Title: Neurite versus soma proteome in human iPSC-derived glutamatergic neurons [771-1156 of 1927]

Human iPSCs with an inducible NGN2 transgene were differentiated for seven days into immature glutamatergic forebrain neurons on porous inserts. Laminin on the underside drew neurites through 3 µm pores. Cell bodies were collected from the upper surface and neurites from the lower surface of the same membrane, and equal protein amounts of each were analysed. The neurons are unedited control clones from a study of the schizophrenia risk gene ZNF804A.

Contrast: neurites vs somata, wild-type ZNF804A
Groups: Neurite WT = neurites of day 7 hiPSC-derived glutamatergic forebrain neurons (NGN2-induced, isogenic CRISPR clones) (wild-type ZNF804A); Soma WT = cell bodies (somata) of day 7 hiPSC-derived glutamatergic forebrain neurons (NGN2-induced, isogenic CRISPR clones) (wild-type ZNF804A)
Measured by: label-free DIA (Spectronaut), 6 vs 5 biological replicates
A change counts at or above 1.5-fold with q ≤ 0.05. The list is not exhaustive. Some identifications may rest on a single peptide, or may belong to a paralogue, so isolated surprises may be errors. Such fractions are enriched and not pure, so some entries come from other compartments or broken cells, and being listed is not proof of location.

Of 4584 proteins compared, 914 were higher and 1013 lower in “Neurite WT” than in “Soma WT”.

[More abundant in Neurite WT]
TSC2, Tuberin [P49815] [2x]
ACTB/ACTG1, Actin, cytoplasmic 1 [P60709] [2x]
PFKM, ATP-dependent 6-phosphofructokinase, muscle type [P08237] [2x]
PANK4, 4'-phosphopantetheine phosphatase [Q9NVE7] [2x]
MYO6, Unconventional myosin-VI [A0A0A0MRM8] [2x]
TUBB2B, Tubulin beta-2B chain [Q9BVA1] [2x]
CLASP2, CLIP-associating protein 2 [E7ERI8] [2x]
USP8, Ubiquitin carboxyl-terminal hydrolase 8 [P40818] [2x]
LCMT1, Leucine carboxyl methyltransferase 1 [Q9UIC8] [2x]
DOCK11, Dedicator of cytokinesis protein 11 [Q5JSL3] [2x]
SYN1, Synapsin-1 [P17600] [2x]
KIF5B, Kinesin-1 heavy chain [P33176] [2x]
RIC8A, Chaperone Ric-8A [Q9NPQ8] [2x]
CDC37, Hsp90 co-chaperone Cdc37 [Q16543] [2x]
TLN2, Talin-2 [Q9Y4G6] [2x]
SH3GLB1, Endophilin-B1 [Q9Y371] [2x]
PGAM1, Phosphoglycerate mutase 1 [P18669] [2x]
WASHC4, WASH complex subunit 4 [Q2M389] [2x]
TMEM163, Transmembrane protein 163 [Q8TC26] [2x]
GAPVD1, GTPase-activating protein and VPS9 domain-containing protein 1 [Q14C86] [2x]
VAT1, Synaptic vesicle membrane protein VAT-1 homolog [Q99536] [2x]
PLCL1, Inactive phospholipase C-like protein 1 [Q15111] [2x]
GNAI1, Guanine nucleotide-binding protein G(i) subunit alpha-1 [P63096] [2x]
SLAIN2, SLAIN motif-containing protein 2 [Q9P270] [2x]
AP3D1, AP-3 complex subunit delta-1 [O14617] [2x]
TJP1, Tight junction protein ZO-1 [A0A7I2V5U5] [2x]
FNBP1L, Formin-binding protein 1-like [Q5T0N5] [2x]
ANKFY1, Rabankyrin-5 [Q9P2R3] [2x]
TUBB6, Tubulin beta-6 chain [Q9BUF5] [2x]
FLII, Protein flightless-1 homolog [Q13045] [2x]
DPYSL5, Dihydropyrimidinase-related protein 5 [Q9BPU6] [2x]
AHSA1, Activator of 90 kDa heat shock protein ATPase homolog 1 [O95433] [2x]
BCR, Breakpoint cluster region protein [P11274] [2x]
SERPINB1, Leukocyte elastase inhibitor [P30740] [2x]
RAB8B, Ras-related protein Rab-8B [Q92930] [2x]
AKR1C1, Aldo-keto reductase family 1 member C1 [Q04828] [2x]
RAI14, Ankycorbin [Q9P0K7] [2x]
UBL7, Ubiquitin-like protein 7 [Q96S82] [2x]
ENO1, Alpha-enolase [P06733] [2x]
GCLC, Glutamate--cysteine ligase catalytic subunit [P48506] [2x]
RABGAP1, Rab GTPase-activating protein 1 [Q9Y3P9] [2x]
VTA1, Vacuolar protein sorting-associated protein VTA1 homolog [Q9NP79] [2x]
SYT11, Synaptotagmin-11 [Q9BT88] [2x]
CAPNS1, Calpain small subunit 1 [P04632] [2x]
ZP1, Zona pellucida sperm-binding protein 1 [P60852] [2x]
USP47, Ubiquitin carboxyl-terminal hydrolase 47 [Q96K76] [2x]
GNA11, Guanine nucleotide-binding protein subunit alpha-11 [P29992] [2x]
DHRS11, Dehydrogenase/reductase SDR family member 11 [Q6UWP2] [2x]
ARFGEF1, Brefeldin A-inhibited guanine nucleotide-exchange protein 1 [Q9Y6D6] [2x]
KIF1B, Kinesin family member 1Bbeta isoform II [Q4R9M9] [2x]
DVL3, Segment polarity protein dishevelled homolog DVL-3 [Q92997] [2x]
CHRDL2, Chordin-like protein 2 [Q6WN34] [2x]
CCNYL1, Cyclin-Y-like protein 1 [Q8N7R7] [2x]
PFDN1, Prefoldin subunit 1 [O60925] [2x]
SMAP1, Stromal membrane-associated protein 1 [Q8IYB5] [2x]
DLGAP4, Disks large-associated protein 4 [Q9Y2H0] [2x]
EIF2B2, Translation initiation factor eIF2B subunit beta [P49770] [2x]
ESD, S-formylglutathione hydrolase [P10768] [2x]
ACTN1, Alpha-actinin-1 [P12814] [2x]
TUBB4B, Tubulin beta-4B chain [P68371] [2x]
NRCAM, Neuronal cell adhesion molecule [Q92823] [1.9x]
ACTR3, Actin-related protein 3 [P61158] [1.9x]
TOM1L2, TOM1-like protein 2 [Q6ZVM7] [1.9x]
GPRIN1, G protein-regulated inducer of neurite outgrowth 1 [Q7Z2K8] [1.9x]
ENAH, Protein enabled homolog [Q8N8S7] [1.9x]
DOCK7, Dedicator of cytokinesis protein 7 [Q96N67] [1.9x]
CBR1, Carbonyl reductase [NADPH] 1 [P16152] [1.9x]
MAP2K2, Dual specificity mitogen-activated protein kinase kinase 2 [P36507] [1.9x]
DMXL2, DmX-like protein 2 [Q8TDJ6] [1.9x]
ADISSP, Adipose-secreted signaling protein [Q9GZN8] [1.9x]
STX1B, Syntaxin-1B [P61266] [1.9x]
ASMTL, Probable bifunctional dTTP/UTP pyrophosphatase/methyltransferase protein [O95671] [1.9x]
KIF1A, Kinesin-like protein KIF1A [Q12756] [1.9x]
KLC2, Kinesin light chain 2 [Q9H0B6] [1.9x]
SYNJ1, Phosphoinositide 5-phosphatase [J3KPK1] [1.9x]
DPYSL2, Dihydropyrimidinase-related protein 2 [A0A1C7CYX9] [1.9x]
KATNAL1, Katanin p60 ATPase-containing subunit A-like 1 [Q9BW62] [1.9x]
CYRIB, CYFIP-related Rac1 interactor B [Q9NUQ9] [1.9x]
ATAT1, Alpha-tubulin N-acetyltransferase 1 [Q5SQI0] [1.9x]
STRN3, Striatin-3 [Q13033] [1.9x]
ACAP3, Arf-GAP with coiled-coil, ANK repeat and PH domain-containing protein 3 [Q96P50] [1.9x]
SH3BGRL3, SH3 domain-binding glutamic acid-rich-like protein 3 [Q9H299] [1.9x]
CDC42BPB, Serine/threonine-protein kinase MRCK beta [Q9Y5S2] [1.9x]
PYCR3, Pyrroline-5-carboxylate reductase 3 [Q53H96] [1.9x]
FITM2, Acyl-coenzyme A diphosphatase FITM2 [Q8N6M3] [1.9x]
MB21D2, Nucleotidyltransferase MB21D2 [Q8IYB1] [1.9x]
GSTP1, Glutathione S-transferase P [P09211] [1.9x]
MPRIP, Myosin phosphatase Rho-interacting protein [A0A494BZV2] [1.9x]
ARPC2, Actin-related protein 2/3 complex subunit 2 [O15144] [1.9x]
FGD4, FYVE, RhoGEF and PH domain-containing protein 4 [Q96M96] [1.9x]
CAMKK2, Calcium/calmodulin-dependent protein kinase kinase 2 [Q96RR4] [1.9x]
Mgu, Uroporphyrinogen-III synthase [P10746] [1.9x]
VIPAS39, Spermatogenesis-defective protein 39 homolog [Q9H9C1] [1.9x]
BRSK2, Serine/threonine-protein kinase BRSK2 [Q8IWQ3] [1.9x]
DNAJC7, DnaJ homolog subfamily C member 7 [Q99615] [1.9x]
SEMA6D, Semaphorin-6D [Q8NFY4] [1.9x]
WASF2, Actin-binding protein WASF2 [Q9Y6W5] [1.9x]
LINGO1, Leucine-rich repeat and immunoglobulin-like domain-containing nogo receptor-interacting protein 1 [Q96FE5] [1.9x]
HIP1, Huntingtin-interacting protein 1 [O00291] [1.9x]
DNAJB2, DnaJ homolog subfamily B member 2 [P25686] [1.9x]
ACTN4, Alpha-actinin-4 [O43707] [1.9x]
CLIP1, CAP-Gly domain-containing linker protein 1 [P30622] [1.9x]
MAPRE1, Microtubule-associated protein RP/EB family member 1 [Q15691] [1.9x]
GMDS, GDP-mannose 4,6 dehydratase [O60547] [1.9x]
YKT6, Synaptobrevin homolog YKT6 [O15498] [1.9x]
DST, Dystonin [A0A7P0T890] [1.9x]
PDPK1, 3-phosphoinositide-dependent protein kinase 1 [O15530] [1.9x]
SNAP29, Synaptosomal-associated protein 29 [O95721] [1.9x]
PEPD, Xaa-Pro dipeptidase [P12955] [1.9x]
SH3GLB2, Endophilin-B2 [Q9NR46] [1.9x]
BAG5, BAG family molecular chaperone regulator 5 [Q9UL15] [1.9x]
PREP, Prolyl endopeptidase [P48147] [1.9x]
UBA6, Ubiquitin-like modifier-activating enzyme 6 [A0AVT1] [1.9x]
HERC2, E3 ubiquitin-protein ligase HERC2 [O95714] [1.9x]
MYL12B, Myosin regulatory light chain 12B [O14950] [1.9x]
SNX18, Sorting nexin-18 [Q96RF0] [1.9x]
RAPGEF1, Rap guanine nucleotide exchange factor 1 [A0A804HL87] [1.9x]
SCRN3, Secernin-3 [Q0VDG4] [1.9x]
AKAP12, A-kinase anchor protein 12 [Q02952] [1.9x]
SH3GL1, Endophilin-A2 [Q99961] [1.9x]
FAM76B, Protein FAM76B [Q5HYJ3] [1.9x]
UMPS, Uridine 5'-monophosphate synthase [P11172] [1.9x]
MTMR2, Phosphatidylinositol-3,5-bisphosphate 3-phosphatase MTMR2 [Q13614] [1.9x]
NECAP1, Adaptin ear-binding coat-associated protein 1 [Q8NC96] [1.9x]
PPFIA3, Liprin-alpha-3 [O75145] [1.9x]
PPP1CB, Serine/threonine-protein phosphatase PP1-beta catalytic subunit [P62140] [1.9x]
QDPR, Dihydropteridine reductase [P09417] [1.9x]
MINDY3, Ubiquitin carboxyl-terminal hydrolase MINDY-3 [Q9H8M7] [1.9x]
IST1, IST1 homolog [P53990] [1.9x]
PPIA, Peptidyl-prolyl cis-trans isomerase A [P62937] [1.9x]
APPL2, DCC-interacting protein 13-beta [Q8NEU8] [1.9x]
ARHGAP35, Rho GTPase-activating protein 35 [Q9NRY4] [1.9x]
NCKAP1, Nck-associated protein 1 [Q9Y2A7] [1.9x]
SMYD3, Histone-lysine N-methyltransferase SMYD3 [Q9H7B4] [1.9x]
PSMD10, 26S proteasome non-ATPase regulatory subunit 10 [O75832] [1.9x]
FSCN1, Fascin [Q16658] [1.9x]
VAMP2, Vesicle-associated membrane protein 2 [P63027] [1.9x]
AHCYL2, Adenosylhomocysteinase 3 [Q96HN2] [1.9x]
SHOC2, Leucine-rich repeat protein SHOC-2 [Q9UQ13] [1.9x]
XKR7, XK-related protein 7 [Q5GH72] [1.9x]
ARMC6, Armadillo repeat-containing protein 6 [Q6NXE6] [1.9x]
MYH10, Myosin-10 [P35580] [1.9x]
SLC52A2, Solute carrier family 52, riboflavin transporter, member 2 [Q9HAB3] [1.9x]
NXN, Nucleoredoxin [Q6DKJ4] [1.9x]
HSPA4L, Heat shock 70 kDa protein 4L [O95757] [1.9x]
TBC1D24, TBC1 domain family member 24 [Q9ULP9] [1.9x]
MAST1, Microtubule-associated serine/threonine-protein kinase 1 [Q9Y2H9] [1.9x]
MYO1C, Unconventional myosin-Ic [O00159] [1.9x]
COX18, Cytochrome c oxidase assembly protein COX18, mitochondrial [Q8N8Q8] [1.9x]
LDB3, LIM domain-binding protein 3 [O75112] [1.9x]
UCHL1, Ubiquitin carboxyl-terminal hydrolase isozyme L1 [P09936] [1.9x]
PPFIA2, Liprin-alpha-2 [O75334] [1.9x]
KALRN, Kalirin [O60229] [1.8x]
DFFA, DNA fragmentation factor subunit alpha [O00273] [1.8x]
PAK2, Serine/threonine-protein kinase PAK 2 [Q13177] [1.8x]
AKAP13, A-kinase anchor protein 13 [Q12802] [1.8x]
SDCBP, Syntenin-1 [O00560] [1.8x]
PPP2R5D, Serine/threonine-protein phosphatase 2A 56 kDa regulatory subunit delta isoform [Q14738] [1.8x]
NUMBL, Numb-like protein [Q9Y6R0] [1.8x]
RAB39B, Ras-related protein Rab-39B [Q96DA2] [1.8x]
LSAMP, Limbic system-associated membrane protein [Q13449] [1.8x]
FBXO3, F-box only protein 3 [Q9UK99] [1.8x]
LASP1, LIM and SH3 domain protein 1 [Q14847] [1.8x]
PPM1A, Protein phosphatase 1A [P35813] [1.8x]
SCAMP1, Secretory carrier-associated membrane protein 1 [O15126] [1.8x]
NT5C2, Cytosolic purine 5'-nucleotidase [P49902] [1.8x]
STRN4, Striatin-4 [Q9NRL3] [1.8x]
DPP9, Dipeptidyl peptidase 9 [Q86TI2] [1.8x]
OPTN, Optineurin [Q96CV9] [1.8x]
TRIO, Triple functional domain protein [O75962] [1.8x]
SLC7A5, Large neutral amino acids transporter small subunit 1 [Q01650] [1.8x]
AFDN, Afadin [Q5TIG5] [1.8x]
STK24, Serine/threonine-protein kinase 24 [Q9Y6E0] [1.8x]
CLIC4, Chloride intracellular channel protein 4 [Q9Y696] [1.8x]
JPT2, Jupiter microtubule associated homolog 2 [Q9H910] [1.8x]
HECTD1, E3 ubiquitin-protein ligase HECTD1 [Q9ULT8] [1.8x]
RRM2B, Ribonucleoside-diphosphate reductase subunit M2 B [Q7LG56] [1.8x]
TUBB2A, Tubulin beta-2A chain [Q13885] [1.8x]
TUBB, Tubulin beta chain [P07437] [1.8x]
DPYSL3, Dihydropyrimidinase-related protein 3 [Q14195] [1.8x]
AAK1, AP2-associated protein kinase 1 [Q2M2I8] [1.8x]
DIP2B, Disco-interacting protein 2 homolog B [Q9P265] [1.8x]
TWF1, Twinfilin-1 [Q12792] [1.8x]
MRTFA, Myocardin-related transcription factor A [Q969V6] [1.8x]
ARPC3, Actin-related protein 2/3 complex subunit 3 [O15145] [1.8x]
FAM171A2, Protein FAM171A2 [A8MVW0] [1.8x]
CTPS2, CTP synthase 2 [Q9NRF8] [1.8x]
GRK2, Beta-adrenergic receptor kinase 1 [P25098] [1.8x]
RAB10, Ras-related protein Rab-10 [P61026] [1.8x]
NEK9, Serine/threonine-protein kinase Nek9 [Q8TD19] [1.8x]
NEMF, Ribosome quality control complex subunit NEMF [O60524] [1.8x]
RETREG3, Reticulophagy regulator 3 [Q86VR2] [1.8x]
KIF5C, Kinesin heavy chain isoform 5C [O60282] [1.8x]

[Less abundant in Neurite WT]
ONECUT3, One cut domain family member 3 [O60422] [2.4x]
ATRX, Transcriptional regulator ATRX [P46100] [2.4x]
CSTF2, Cleavage stimulation factor subunit 2 [E7EWR4] [2.4x]
SF3A3, Splicing factor 3A subunit 3 [Q12874] [2.4x]
CBX3, Chromobox protein homolog 3 [Q13185] [2.4x]
RSF1, Remodeling and spacing factor 1 [Q96T23] [2.4x]
THOC1, THO complex subunit 1 [Q96FV9] [2.4x]
HCFC1, Host cell factor 1 [A6NEM2] [2.4x]
SFPQ, Splicing factor, proline- and glutamine-rich [P23246] [2.4x]
ARSB, Arylsulfatase B [P15848] [2.4x]
SEC61A2, Protein transport protein Sec61 subunit alpha isoform 2 [Q9H9S3] [2.4x]
DDX42, ATP-dependent RNA helicase DDX42 [Q86XP3] [2.4x]
GALNS, N-acetylgalactosamine-6-sulfatase [P34059] [2.4x]
SIN3A, Paired amphipathic helix protein Sin3a [Q96ST3] [2.4x]
GTF3C1, General transcription factor 3C polypeptide 1 [Q12789] [2.4x]
NUP98, Nuclear pore complex protein Nup98-Nup96 [P52948] [2.4x]
TRRAP, Transformation/transcription domain-associated protein [H0Y4W2] [2.4x]
HNRNPH1, Heterogeneous nuclear ribonucleoprotein H [P31943] [2.4x]
FUS, RNA-binding protein FUS [P35637] [2.4x]
VIRMA, Protein virilizer homolog [Q69YN4] [2.4x]
GSTK1, Glutathione S-transferase kappa 1 [Q9Y2Q3] [2.4x]
CHD7, Chromodomain-helicase-DNA-binding protein 7 [Q9P2D1] [2.4x]
RBM25, RNA-binding protein 25 [P49756] [2.4x]
SUGP2, SURP and G-patch domain-containing protein 2 [Q8IX01] [2.4x]
RBM10, RNA-binding protein 10 [P98175] [2.4x]
GGH, Gamma-glutamyl hydrolase [Q92820] [2.4x]
HNRNPDL, Heterogeneous nuclear ribonucleoprotein D-like [O14979] [2.4x]
CPSF6, Cleavage and polyadenylation specificity factor subunit 6 [Q16630] [2.4x]
DPF3, Zinc finger protein DPF3 [Q92784] [2.4x]
SNRNP70, U1 small nuclear ribonucleoprotein 70 kDa [P08621] [2.4x]
RBPJ, Recombining binding protein suppressor of hairless [Q06330] [2.4x]
CS, Citrate synthase [H0YIC4] [2.4x]
SSR3, Translocon-associated protein subunit gamma [Q9UNL2] [2.4x]
MCM4, DNA replication licensing factor MCM4 [P33991] [2.4x]
NOVA1, RNA-binding protein Nova-1 [P51513] [2.4x]
PUM2, Pumilio homolog 2 [Q8TB72] [2.4x]
DNTTIP2, Deoxynucleotidyltransferase terminal-interacting protein 2 [Q5QJE6] [2.4x]
DACH1, Dachshund homolog 1 [Q9UI36] [2.4x]
SUPT16H, FACT complex subunit SPT16 [Q9Y5B9] [2.4x]
NEIL2, Endonuclease 8-like 2 [Q969S2] [2.3x]
SMC1A, Structural maintenance of chromosomes protein 1A [Q14683] [2.3x]
BCLAF1, Bcl-2-associated transcription factor 1 [Q9NYF8] [2.3x]
SMARCAD1, SWI/SNF-related matrix-associated actin-dependent regulator of chromatin subfamily A containing DEAD/H box 1 [Q9H4L7] [2.3x]
RPLP2, Large ribosomal subunit protein P2 [P05387] [2.3x]
MATR3, Matrin-3 [P43243] [2.3x]
DEK, Protein DEK [P35659] [2.3x]
CKAP4, Cytoskeleton-associated protein 4 [Q07065] [2.3x]
GATAD2B, Transcriptional repressor p66-beta [Q8WXI9] [2.3x]
MRPL21, Large ribosomal subunit protein bL21m [Q7Z2W9] [2.3x]
RANBP2, E3 SUMO-protein ligase RanBP2 [P49792] [2.3x]
THOC6, THO complex subunit 6 [Q86W42] [2.3x]
ZMYM2, Zinc finger MYM-type protein 2 [Q9UBW7] [2.3x]
PTMS, Parathymosin [P20962] [2.3x]
ALKBH5, RNA demethylase ALKBH5 [Q6P6C2] [2.3x]
KHDRBS1, KH domain-containing, RNA-binding, signal transduction-associated protein 1 [Q07666] [2.3x]
TMED4, Transmembrane emp24 domain-containing protein 4 [Q7Z7H5] [2.3x]
PTDSS1, Phosphatidylserine synthase 1 [P48651] [2.3x]
SSRP1, FACT complex subunit SSRP1 [Q08945] [2.3x]
EHMT2, Histone-lysine N-methyltransferase EHMT2 [Q96KQ7] [2.3x]
TM9SF3, Transmembrane 9 superfamily member 3 [Q9HD45] [2.3x]
EWSR1, RNA-binding protein EWS [Q01844] [2.3x]
TPR, Nucleoprotein TPR [P12270] [2.3x]
NUP133, Nuclear pore complex protein Nup133 [Q8WUM0] [2.3x]
PHF21A, PHD finger protein 21A [Q96BD5] [2.3x]
U2SURP, U2 snRNP-associated SURP motif-containing protein [O15042] [2.3x]
CFDP1, Craniofacial development protein 1 [Q9UEE9] [2.3x]
CPSF2, Cleavage and polyadenylation specificity factor subunit 2 [Q9P2I0] [2.3x]
MRPL23, Large ribosomal subunit protein uL23m [Q16540] [2.3x]
PDK3, [Pyruvate dehydrogenase (acetyl-transferring)] kinase isozyme 3, mitochondrial [Q15120] [2.3x]
ARGLU1, Arginine and glutamate-rich protein 1 [Q9NWB6] [2.3x]
SMARCC2, SWI/SNF complex subunit SMARCC2 [F8VXC8] [2.3x]
CDC73, Parafibromin [Q6P1J9] [2.3x]
CDK11B, Cyclin-dependent kinase 11B [P21127] [2.3x]
WDR3, WD repeat-containing protein 3 [Q9UNX4] [2.3x]
LEO1, RNA polymerase-associated protein LEO1 [Q8WVC0] [2.3x]
TIAL1, Nucleolysin TIAR [Q01085] [2.3x]
DDX46, Probable ATP-dependent RNA helicase DDX46 [Q7L014] [2.3x]
UTP3, Something about silencing protein 10 [Q9NQZ2] [2.3x]
NDUFB4, NADH dehydrogenase [ubiquinone] 1 beta subcomplex subunit 4 [O95168] [2.3x]
SCAPER, S phase cyclin A-associated protein in the endoplasmic reticulum [Q9BY12] [2.3x]
ZMIZ1, Zinc finger MIZ domain-containing protein 1 [Q9ULJ6] [2.3x]
DDX39B, Spliceosome RNA helicase DDX39B [Q13838] [2.3x]
MCM5, DNA replication licensing factor MCM5 [P33992] [2.3x]
DBR1, Lariat debranching enzyme [Q9UK59] [2.3x]
ARID1A, AT-rich interactive domain-containing protein 1A [O14497] [2.3x]
IPO13, Importin-13 [O94829] [2.3x]
MCM3, DNA replication licensing factor MCM3 [P25205] [2.3x]
NOL9, Polynucleotide 5'-hydroxyl-kinase NOL9 [Q5SY16] [2.3x]
LSM14B, Protein LSM14 homolog B [Q5TBP9] [2.3x]
RBM4, RNA-binding protein 4 [Q9BWF3] [2.3x]
SNRNP40, U5 small nuclear ribonucleoprotein 40 kDa protein [Q96DI7] [2.3x]
ALG8, Alpha-1,3-glucosyltransferase [A0A7P0T810] [2.3x]
SMARCE1, SWI/SNF-related matrix-associated actin-dependent regulator of chromatin subfamily E member 1 [Q969G3] [2.3x]
SNU13, Ribonucloprotein [A0A3B3IUA2] [2.3x]
EIF4A3, Eukaryotic initiation factor 4A-III [P38919] [2.3x]
WDR36, WD repeat-containing protein 36 [Q8NI36] [2.3x]
TCERG1, Transcription elongation regulator 1 [O14776] [2.3x]
HNRNPA2B1, Heterogeneous nuclear ribonucleoproteins A2/B1 [P22626] [2.3x]
EFTUD2, 116 kDa U5 small nuclear ribonucleoprotein component [Q15029] [2.2x]
PQBP1, Polyglutamine-binding protein 1 [O60828] [2.2x]
TBL3, Transducin beta-like protein 3 [Q12788] [2.2x]
ZNF638, Zinc finger protein 638 [Q14966] [2.2x]
PRPF8, Pre-mRNA-processing-splicing factor 8 [Q6P2Q9] [2.2x]
NSUN5, 28S rRNA (cytosine-C(5))-methyltransferase [Q96P11] [2.2x]
MRE11, Double-strand break repair protein MRE11 [P49959] [2.2x]
SARNP, SAP domain-containing ribonucleoprotein [P82979] [2.2x]
SNRPB, Small nuclear ribonucleoprotein-associated proteins B and B' [P14678] [2.2x]
MYEF2, Myelin expression factor 2 [Q9P2K5] [2.2x]
CPSF3, Cleavage and polyadenylation specificity factor subunit 3 [Q9UKF6] [2.2x]
SMARCC1, SWI/SNF complex subunit SMARCC1 [Q92922] [2.2x]
CPSF7, Cleavage and polyadenylation specificity factor subunit 7 [Q8N684] [2.2x]
GTF2I, General transcription factor II-I [P78347] [2.2x]
CPSF1, Cleavage and polyadenylation specificity factor subunit 1 [Q10570] [2.2x]
PSPC1, Paraspeckle component 1 [Q8WXF1] [2.2x]
RPL11, Large ribosomal subunit protein uL5 [P62913] [2.2x]
ZNF207, BUB3-interacting and GLEBS motif-containing protein ZNF207 [O43670] [2.2x]
NOP2, 28S rRNA (cytosine(4447)-C(5))-methyltransferase [P46087] [2.2x]
HNRNPD, Heterogeneous nuclear ribonucleoprotein D0 [Q14103] [2.2x]
NUP43, Nucleoporin Nup43 [Q8NFH3] [2.2x]
HNRNPL, Heterogeneous nuclear ribonucleoprotein L [P14866] [2.2x]
WTAP, Pre-mRNA-splicing regulator WTAP [Q15007] [2.2x]
SNRNP27, U4/U6.U5 small nuclear ribonucleoprotein 27 kDa protein [Q8WVK2] [2.2x]
RBM33, RNA-binding protein 33 [Q96EV2] [2.2x]
CEBPZ, CCAAT/enhancer-binding protein zeta [Q03701] [2.2x]
PML, Protein PML [P29590] [2.2x]
DHX15, ATP-dependent RNA helicase DHX15 [O43143] [2.2x]
NXF1, Nuclear RNA export factor 1 [Q9UBU9] [2.2x]
PARN, Poly(A)-specific ribonuclease PARN [O95453] [2.2x]
RETREG2, Reticulophagy regulator 2 [Q8NC44] [2.2x]
TOR1AIP1, Torsin-1A-interacting protein 1 [J3KN66] [2.2x]
CSTF3, Cleavage stimulation factor subunit 3 [Q12996] [2.2x]
CHERP, Calcium homeostasis endoplasmic reticulum protein [Q8IWX8] [2.2x]
XRN2, 5'-3' exoribonuclease 2 [Q9H0D6] [2.2x]
STAG2, Cohesin subunit SA-2 [Q8N3U4] [2.2x]
GTF2F1, General transcription factor IIF subunit 1 [P35269] [2.2x]
EP300, Histone acetyltransferase p300 [Q09472] [2.2x]
RNMT, mRNA cap guanine-N(7) methyltransferase [O43148] [2.2x]
GTPBP4, GTP-binding protein 4 [Q9BZE4] [2.2x]
LUC7L3, Luc7-like protein 3 [O95232] [2.2x]
SRSF9, Serine/arginine-rich splicing factor 9 [Q13242] [2.2x]
WIZ, Protein Wiz [A0A669KAV7] [2.2x]
FKRP, Ribitol 5-phosphate transferase FKRP [Q9H9S5] [2.2x]
PRPF19, Pre-mRNA-processing factor 19 [Q9UMS4] [2.2x]
NRF1, Nuclear respiratory factor 1 [Q16656] [2.2x]
FUBP3, Far upstream element-binding protein 3 [Q96I24] [2.2x]
SLTM, SAFB-like transcription modulator [Q9NWH9] [2.2x]
NUP93, Nuclear pore complex protein Nup93 [Q8N1F7] [2.2x]
PCDH11X/PCDH11Y, Protocadherin-11 X-linked [Q9BZA7] [2.2x]
MGAT2, Alpha-1,6-mannosyl-glycoprotein 2-beta-N-acetylglucosaminyltransferase [Q10469] [2.2x]
CBX8, Chromobox protein homolog 8 [Q9HC52] [2.2x]
ARID3B, AT-rich interactive domain-containing protein 3B [Q8IVW6] [2.2x]
PRCP, Lysosomal Pro-X carboxypeptidase [P42785] [2.2x]
NCL, Nucleolin [P19338] [2.2x]
TLE5, TLE family member 5 [Q08117] [2.2x]
NAGLU, Alpha-N-acetylglucosaminidase [P54802] [2.2x]
AK4, Adenylate kinase 4, mitochondrial [P27144] [2.2x]
MPHOSPH10, U3 small nucleolar ribonucleoprotein protein MPP10 [O00566] [2.1x]
NDUFA11, NADH dehydrogenase [ubiquinone] 1 alpha subcomplex subunit 11 [Q86Y39] [2.1x]
SMARCA4, SWI/SNF-related matrix-associated actin-dependent regulator of chromatin subfamily A member 4 [P51532] [2.1x]
ATAD1, Outer mitochondrial transmembrane helix translocase [Q8NBU5] [2.1x]
MTDH, Protein LYRIC [Q86UE4] [2.1x]
FKBP10, Peptidyl-prolyl cis-trans isomerase FKBP10 [Q96AY3] [2.1x]
EARS2, Nondiscriminating glutamyl-tRNA synthetase EARS2, mitochondrial [Q5JPH6] [2.1x]
ELAVL4, ELAV-like protein 4 [P26378] [2.1x]
SNRPD3, Small nuclear ribonucleoprotein Sm D3 [P62318] [2.1x]
CELF4, CUGBP Elav-like family member 4 [Q9BZC1] [2.1x]
SLIRP, SRA stem-loop-interacting RNA-binding protein, mitochondrial [Q9GZT3] [2.1x]
HNRNPK, Heterogeneous nuclear ribonucleoprotein K [P61978] [2.1x]
EXOSC8, Exosome complex component RRP43 [Q96B26] [2.1x]
LRWD1, Leucine-rich repeat and WD repeat-containing protein 1 [Q9UFC0] [2.1x]
CIRBP, Cold-inducible RNA-binding protein [D6W5Y5] [2.1x]
HNRNPUL1, Heterogeneous nuclear ribonucleoprotein U-like protein 1 [Q9BUJ2] [2.1x]
NUP107, Nuclear pore complex protein Nup107 [P57740] [2.1x]
SMPD1, Sphingomyelin phosphodiesterase [P17405] [2.1x]
SF3B3, Splicing factor 3B subunit 3 [Q15393] [2.1x]
SRRM1, Serine/arginine repetitive matrix protein 1 [Q8IYB3] [2.1x]
ELAVL3, ELAV-like protein 3 [Q14576] [2.1x]
HTATSF1, 17S U2 SnRNP complex component HTATSF1 [O43719] [2.1x]
CIZ1, Cip1-interacting zinc finger protein [Q9ULV3] [2.1x]
LUC7L, Putative RNA-binding protein Luc7-like 1 [Q9NQ29] [2.1x]
HEXA, Beta-hexosaminidase subunit alpha [P06865] [2.1x]
ANP32E, Acidic leucine-rich nuclear phosphoprotein 32 family member E [Q9BTT0] [2.1x]
HMGCR, 3-hydroxy-3-methylglutaryl-coenzyme A reductase [P04035] [2.1x]
ILF3, Interleukin enhancer-binding factor 3 [Q12906] [2.1x]
GTF3C2, General transcription factor 3C polypeptide 2 [Q8WUA4] [2.1x]
EXOSC7, Exosome complex component RRP42 [Q15024] [2.1x]
A0A096LPI6, Utp12 domain-containing protein [2.1x]
RPS5, Small ribosomal subunit protein uS7 [P46782] [2.1x]
MIA3, Transport and Golgi organization protein 1 homolog [Q5JRA6] [2.1x]
PSAP, Prosaposin [P07602] [2.1x]
NCBP1, Nuclear cap-binding protein subunit 1 [Q09161] [2.1x]
RPRD2, Regulation of nuclear pre-mRNA domain-containing protein 2 [Q5VT52] [2.1x]
DPF2, Zinc finger protein ubi-d4 [Q92785] [2.1x]